# Polar metabolites in cecal contents of chow-fed C57BL/6J mice

C57BL/6J mice on a standard grain-based chow were fasted for 2 hours and their cecal contents collected. The cecum is the main fermentation chamber of the mouse gut, so its contents reflect diet, host bile and microbial metabolism together. HILIC LC-MS in negative ion mode was used to detect organic acids, sugars, nucleosides and bile acids.

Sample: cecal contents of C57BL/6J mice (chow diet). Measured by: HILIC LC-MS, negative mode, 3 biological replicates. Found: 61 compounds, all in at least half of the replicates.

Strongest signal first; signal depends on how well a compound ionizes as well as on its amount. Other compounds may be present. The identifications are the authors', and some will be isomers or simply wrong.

1. Inosine
2. Hypoxanthine
3. Uracil
4. Chenodeoxycholic acid
5. Hexose
6. 4-Pyridoxic acid
7. Xanthine
8. Succinic acid
9. Uridine
10. Nicotinic acid
11. Pantothenic acid
12. Guanosine
13. Thymine
14. 2-Hydroxyglutaric acid
15. Malic acid
16. Lithocholic acid
17. Sorbitol
18. Lactose
19. 3-Hydroxybenzoic acid
20. Cytidine
21. Lactic acid
22. Fructose 6-phosphate
23. Sucrose
24. Citric acid
25. Guanine
26. 2-Oxoglutaric acid
27. Glycerol 3-phosphate
28. Fumaric acid or Maleic acid
29. Gentisic acid
30. Uric acid
31. Adenine
32. Taurocholic acid
33. Orotic acid
34. Glucuronic acid
35. Quinolinic acid
36. 4-Hydroxybenzaldehyde
37. Nicotinic acid mononucleotide
38. Pentose phosphate
39. dCMP
40. Cholic acid
41. Oxalic acid
42. Xanthurenic acid
43. CMP
44. 4-Hydroxyphenylpyruvic acid
45. Taurodeoxycholic acid or Taurochenodeoxycholic acid
46. AMP
47. dTMP
48. 3-Methyladipic acid or Pimelic acid
49. Aminoadipic acid
50. Adipic acid
51. 2-Hydroxybutyric acid
52. Hydroxyphenylacetic acid
53. 3-Hydroxybutyric acid
54. Isocitric acid
55. Glycocholic acid
56. ADP	seen in 2 of 3
57. NAD+
58. FMN
59. Cystathionine	seen in 2 of 3
60. Propionic acid	seen in 2 of 3
61. Kynurenine

Inosine, hypoxanthine and uracil, products of nucleic acid breakdown, are the most intense signals, followed by chenodeoxycholic acid, hexose and 4-pyridoxic acid, a vitamin B6 breakdown product. Signal strength also depends on how well each compound ionizes, so the ranking is only a rough guide to amounts.